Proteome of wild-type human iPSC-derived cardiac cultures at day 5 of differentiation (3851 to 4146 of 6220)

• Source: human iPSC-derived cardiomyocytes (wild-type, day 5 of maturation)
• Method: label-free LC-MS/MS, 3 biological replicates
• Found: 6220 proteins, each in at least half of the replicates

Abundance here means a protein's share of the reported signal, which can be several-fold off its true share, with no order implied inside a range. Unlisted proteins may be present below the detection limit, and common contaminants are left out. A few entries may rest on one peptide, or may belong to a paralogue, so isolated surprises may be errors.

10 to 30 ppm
Gene	Protein name
A0A3B3ISV5	Leucine-rich repeat-containing protein 57
ACAP2	Arf-GAP with coiled-coil, ANK repeat and PH domain-containing protein 2
ADA	Adenosine deaminase
AFTPH	Aftiphilin
AGMAT	Guanidino acid hydrolase, mitochondrial
AKR1C3	Aldo-keto reductase family 1 member C3
ALG2	Alpha-1,3/1,6-mannosyltransferase ALG2
ALG9	Alpha-1,2-mannosyltransferase ALG9
ANAPC7	Anaphase-promoting complex subunit 7
ANGPTL2	Angiopoietin-related protein 2
ANK2	Ankyrin-2
ANKHD1	Ankyrin repeat and KH domain-containing protein 1
AP2S1	AP complex subunit sigma
ARHGEF11	Rho guanine nucleotide exchange factor 11
ARHGEF18	Rho guanine nucleotide exchange factor 18
ARL5B	ADP-ribosylation factor-like protein 5B
ARMC2	Armadillo repeat-containing protein 2
ARMCX2	Armadillo repeat-containing X-linked protein 2
ARMCX3	Armadillo repeat-containing X-linked protein 3
ARRB1	Beta-arrestin-1
ARVCF	Armadillo repeat protein deleted in velo-cardio-facial syndrome
ATAD3B	ATPase family AAA domain-containing protein 3B
ATG16L1	Autophagy-related protein 16-1
ATG4C	Cysteine protease ATG4C
ATP11A	Phospholipid-transporting ATPase
ATP11C	Phospholipid-transporting ATPase
ATP5ME	ATP synthase F(0) complex subunit e, mitochondrial
ATP5MG	ATP synthase F(0) complex subunit g, mitochondrial
ATPAF2	ATP synthase mitochondrial F1 complex assembly factor 2
BAG1	BAG family molecular chaperone regulator 1
BANP	Protein BANP
BID	BH3-interacting domain death agonist
BMP2K	BMP-2-inducible protein kinase
CACNA2D1	Voltage-dependent calcium channel subunit alpha-2/delta-1
CALB1	Calbindin
CALD1	Caldesmon
CAPN7	Calpain-7
CCDC127	Coiled-coil domain-containing protein 127
CCDC51	Mitochondrial potassium channel
CCDC61	Centrosomal protein CCDC61
CD276	CD276 antigen
CD9	Tetraspanin
CDK5RAP1	Mitochondrial tRNA methylthiotransferase CDK5RAP1
CDK9	Cyclin-dependent kinase 9
CEBPZOS	Protein CEBPZOS
CENPS	Centromere protein S
CENPV	Centromere protein V
CEP135	Centrosomal protein of 135 kDa
CETN3	Centrin-3
CHD1L	Chromodomain-helicase-DNA-binding protein 1-like
CHDH	Choline dehydrogenase, mitochondrial
CNPY4	Protein canopy homolog 4
COG1	Conserved oligomeric Golgi complex subunit 1
COL4A5	Collagen alpha-5(IV) chain
COL4A6	Collagen alpha-6(IV) chain
CRYM	Ketimine reductase mu-crystallin
CRYZL1	Quinone oxidoreductase-like protein 1
CSRP2	Cysteine and glycine-rich protein 2
CTCF	Transcriptional repressor CTCF
CTSA	Lysosomal protective protein
CTSB	Cathepsin B
CUEDC2	CUE domain-containing protein 2
CUX1	Protein CASP
DAAM2	Disheveled-associated activator of morphogenesis 2
DAXX	Death domain-associated protein 6
DCTN4	Dynactin subunit 4
DDA1	DET1- and DDB1-associated protein 1
DDX59	Probable ATP-dependent RNA helicase DDX59
DERA	Deoxyribose-phosphate aldolase
DIPK2A	Divergent protein kinase domain 2A
DKK3	Dickkopf-related protein 3
DMXL1	DmX-like protein 1
DNAJB14	DnaJ homolog subfamily B member 14
DNAJC13	DnaJ homolog subfamily C member 13
DNASE1L1	Deoxyribonuclease-1-like 1
DOCK9	Dedicator of cytokinesis protein 9
DRAP1	Dr1-associated corepressor
DST	Dystonin
DUS3L	tRNA-dihydrouridine(47) synthase [NAD(P)(+)]-like
DUSP3	Dual specificity protein phosphatase 3
EDEM3	ER degradation-enhancing alpha-mannosidase-like protein 3
EHMT1	Histone-lysine N-methyltransferase EHMT1
EIF2D	Eukaryotic translation initiation factor 2D
EIF4EBP1	Eukaryotic translation initiation factor 4E-binding protein 1
ELMO1	Engulfment and cell motility protein 1
EML1	Echinoderm microtubule-associated protein-like 1
EML2	Echinoderm microtubule-associated protein-like 2
EPHA4	Ephrin type-A receptor 4
EPPK1	Epiplakin
ERGIC2	Endoplasmic reticulum-Golgi intermediate compartment protein 2
EXTL2	Exostosin-like 2
FADS1	Acyl-CoA (8-3)-desaturase
FAM114A1	Protein NOXP20
FAM117B	Protein FAM117B
FASTKD1	FAST kinase domain-containing protein 1, mitochondrial
FBXO30	F-box only protein 30
FKBP15	FK506-binding protein 15
FMNL3	Formin-like protein 3
FUCA1	Tissue alpha-L-fucosidase
FUT11	GDP-fucose protein O-fucosyltransferase 4
GALM	Galactose mutarotase
GATM	Glycine amidinotransferase
GBF1	Golgi-specific brefeldin A-resistance guanine nucleotide exchange factor 1
GCC2	GRIP and coiled-coil domain-containing protein 2
GCFC2	Intron Large complex component GCFC2
GNA13	Guanine nucleotide-binding protein subunit alpha-13
GOLGA4	Golgin subfamily A member 4
GOLT1B	Vesicle transport protein GOT1B
GON4L	GON-4-like protein
GPAT4	Glycerol-3-phosphate acyltransferase 4
GPRASP2	G-protein coupled receptor-associated sorting protein 2
GPSM1	G-protein-signaling modulator 1
GRK2	Beta-adrenergic receptor kinase 1
GTF2H1	General transcription factor IIH subunit 1
HACL1	2-hydroxyacyl-CoA lyase 1
HAUS3	HAUS augmin-like complex subunit 3
HAUS7	HAUS augmin-like complex subunit 7
HDAC8	Histone deacetylase
HINT3	Adenosine 5'-monophosphoramidase HINT3
HOOK3	Protein Hook homolog 3
HYAL2	Hyaluronidase-2
IFI30	Gamma-interferon-inducible lysosomal thiol reductase
IFT140	Intraflagellar transport protein 140 homolog
IFT46	Intraflagellar transport protein 46 homolog
IFT52	Intraflagellar transport protein 52 homolog
IGBP1	Immunoglobulin-binding protein 1
IGSF8	Immunoglobulin superfamily member 8
INPP5K	Inositol polyphosphate 5-phosphatase K
INTS6L	DEAD/H (Asp-Glu-Ala-Asp/His) box polypeptide 26B, isoform CRA_b
ISG20L2	Interferon-stimulated 20 kDa exonuclease-like 2
ITFG1	T-cell immunomodulatory protein
ITSN1	Intersectin-1
JAG1	Protein jagged-1
KCMF1	E3 ubiquitin-protein ligase KCMF1
KIAA1217	Sickle tail protein homolog
KIF1C	Kinesin-like protein KIF1C
KLHL11	Kelch-like protein 11
KLHL22	Kelch-like protein 22
KPTN	KICSTOR complex protein kaptin
KRTCAP3	Keratinocyte-associated protein 3
LACTB	Serine beta-lactamase-like protein LACTB, mitochondrial
LIMK1	LIM domain kinase 1
LMF2	Lipase maturation factor 2
LMNTD2	Lamin tail domain-containing protein 2
M6PR	Cation-dependent mannose-6-phosphate receptor
MACO1	Macoilin
MARK3	Non-specific serine/threonine protein kinase
MCC	Colorectal mutant cancer protein
MDP1	Magnesium-dependent phosphatase 1
MED11	Mediator of RNA polymerase II transcription subunit 11
MED7	Mediator of RNA polymerase II transcription subunit 7
MED9	Mediator of RNA polymerase II transcription subunit 9
MFF	Mitochondrial fission factor
MIF4GD	MIF4G domain-containing protein
MLST8	Target of rapamycin complex subunit LST8
MOCS2	Molybdopterin synthase catalytic subunit
MRPL47	Large ribosomal subunit protein uL29m
MRPL51	Large ribosomal subunit protein mL51
MRPS33	28S ribosomal protein S33, mitochondrial
MTMR6	Phosphatidylinositol-3,5-bisphosphate 3-phosphatase MTMR6
MTMR9	Myotubularin-related protein 9
MYD88	Myeloid differentiation primary response protein MyD88
MYO5A	Unconventional myosin-Va
MYO9B	Unconventional myosin-IXb
NAA16	N-alpha-acetyltransferase 16, NatA auxiliary subunit
NAPG	Gamma-soluble NSF attachment protein
NAV1	Neuron navigator 1
NAV2	Neuron navigator 2
NDUFB6	Complex I-B17
NECTIN2	Nectin-2
NELFCD	Negative elongation factor C/D
NIPSNAP3B	Protein NipSnap homolog 3B
NME4	Nucleoside diphosphate kinase
NOP2	28S rRNA (cytosine(4447)-C(5))-methyltransferase
NSMCE1	Non-structural maintenance of chromosomes element 1 homolog
NTHL1	Endonuclease III-like protein 1
NUS1	Dehydrodolichyl diphosphate synthase complex subunit NUS1
OCIAD1	OCIA domain-containing protein 1
OCRL	Inositol polyphosphate 5-phosphatase OCRL
OGFR	Opioid growth factor receptor
OPA3	Optic atrophy 3 protein
ORC5	Origin recognition complex subunit 5
PALD1	Paladin
PAN3	PAN2-PAN3 deadenylation complex subunit PAN3
PAPSS2	Bifunctional 3'-phosphoadenosine 5'-phosphosulfate synthase 2
PARG	Poly(ADP-ribose) glycohydrolase
PASK	PAS domain-containing serine/threonine-protein kinase
PCF11	Pre-mRNA cleavage complex 2 protein Pcf11
PCID2	PCI domain-containing protein 2
PCIF1	mRNA (2'-O-methyladenosine-N(6)-)-methyltransferase
PCMTD1	Protein-L-isoaspartate O-methyltransferase domain-containing protein 1
PGAM2	Phosphoglycerate mutase 2
PGGHG	Protein-glucosylgalactosylhydroxylysine glucosidase
PHC1	Polyhomeotic-like protein 1
PHF14	PHD finger protein 14
PHF5A	PHD finger-like domain-containing protein 5A
PIN4	Peptidyl-prolyl cis-trans isomerase NIMA-interacting 4
PIP4P1	Type 1 phosphatidylinositol 4,5-bisphosphate 4-phosphatase
PKN2	Serine/threonine-protein kinase N2
PLS1	Plastin-1
PODXL	Podocalyxin
POLE4	DNA polymerase epsilon subunit 4
POLG2	DNA polymerase subunit gamma-2
POLR2J	DNA-directed RNA polymerase II subunit RPB11-a
POLRMT	DNA-directed RNA polymerase, mitochondrial
PPIH	Peptidyl-prolyl cis-trans isomerase
PPP1R12C	Protein phosphatase 1 regulatory subunit 12C
PPP1R21	Protein phosphatase 1 regulatory subunit 21
PPP4R3A	Serine/threonine-protein phosphatase 4 regulatory subunit 3A
PPTC7	Protein phosphatase PTC7 homolog
PSMG3	Proteasome assembly chaperone 3
PSMG4	Proteasome assembly chaperone 4
PTPN14	Tyrosine-protein phosphatase non-receptor type 14
PTPN6	Tyrosine-protein phosphatase non-receptor type 6
RAB23	Ras-related protein Rab-23
RAB8B	Ras-related protein Rab-8B
RABEP1	Rab GTPase-binding effector protein 1
RABGAP1	Rab GTPase-activating protein 1
RABGGTA	Geranylgeranyl transferase type-2 subunit alpha
RAD18	RING-type E3 ubiquitin transferase RAD18
RAI1	Retinoic acid-induced protein 1
RALBP1	RalA-binding protein 1
RARS2	Probable arginine--tRNA ligase, mitochondrial
RBFOX2	RNA binding protein fox-1 homolog 2
RBM5	RNA-binding protein 5
RBSN	Rabenosyn-5
RCC1L	RCC1-like G exchanging factor-like protein
RFK	Riboflavin kinase
RINT1	RAD50-interacting protein 1
RRAGC	Ras-related GTP-binding protein C
RTTN	Rotatin
SDR39U1	Epimerase family protein SDR39U1
SENP6	Sentrin-specific protease 6
SEPTIN6	Septin-6
SFN	14-3-3 protein sigma
SH3BGRL2	SH3 domain-binding glutamic acid-rich-like protein 2
SH3PXD2B	SH3 and PX domain-containing protein 2B
SIN3B	Paired amphipathic helix protein Sin3b
SLC39A7	Zinc transporter SLC39A7
SMG7	Protein SMG7
SMPDL3A	Cyclic GMP-AMP phosphodiesterase SMPDL3A
SMPDL3B	Acid sphingomyelinase-like phosphodiesterase 3b
SNRNP27	U4/U6.U5 small nuclear ribonucleoprotein 27 kDa protein
SNX24	Sorting nexin-24
SNX7	Sorting nexin-7
SPAG9	C-Jun-amino-terminal kinase-interacting protein 4
SPECC1	Cytospin-B
SPINDOC	Spindlin interactor and repressor of chromatin-binding protein
STX6	Syntaxin-6
STXBP3	Syntaxin-binding protein 3
SUN1	SUN domain-containing protein 1
SYNPR	Synaptoporin
SYPL1	Synaptophysin-like protein 1
TACC1	Transforming acidic coiled-coil-containing protein 1
TADA1	Transcriptional adapter 1
TAOK3	Serine/threonine-protein kinase TAO3
TBCEL	Tubulin-specific chaperone cofactor E-like protein
TDRD7	Tudor domain-containing protein 7
TGFBRAP1	Transforming growth factor-beta receptor-associated protein 1
TMEM222	Transmembrane protein 222
TMEM70	Transmembrane protein 70, mitochondrial
TMX3	Protein disulfide-isomerase TMX3
TNIK	TRAF2 and NCK-interacting protein kinase
TRIM13	E3 ubiquitin-protein ligase TRIM13
TRIM22	E3 ubiquitin-protein ligase TRIM22
TRIM3	Tripartite motif-containing protein 3
TRIO	Triple functional domain protein
TRIOBP	TRIO and F-actin-binding protein
TSC2	Tuberin
TUBGCP2	Gamma-tubulin complex component 2
TUBGCP4	Gamma-tubulin complex component 4
UBAC1	Ubiquitin-associated domain-containing protein 1
UBXN6	UBX domain-containing protein 6
UFD1	Ubiquitin recognition factor in ER-associated degradation protein 1
UFSP2	Ufm1-specific protease 2
USP3	Ubiquitin carboxyl-terminal hydrolase 3
VAC14	Protein VAC14 homolog
VHL	von Hippel-Lindau disease tumor suppressor
VIPAS39	Spermatogenesis-defective protein 39 homolog
VPS13C	Intermembrane lipid transfer protein VPS13C
VPS51	Vacuolar protein sorting-associated protein 51 homolog
VRK2	Serine/threonine-protein kinase VRK2
WDR7	WD repeat-containing protein 7
WIPI2	WD repeat domain phosphoinositide-interacting protein 2
WIZ	Protein Wiz
WWC3	Protein WWC3
YBEY	Endoribonuclease YbeY
YES1	Tyrosine-protein kinase
ZBTB21	Zinc finger and BTB domain-containing protein 21
ZFYVE9	Zinc finger FYVE domain-containing protein 9
ZMAT2	Zinc finger matrin-type protein 2
ZNF423	Zinc finger protein 423
ZNF592	Zinc finger protein 592
ZRANB3	DNA annealing helicase and endonuclease ZRANB3
ZWINT	Outer kinetochore KNL1 complex subunit ZWINT
ZZZ3	ZZ-type zinc finger-containing protein 3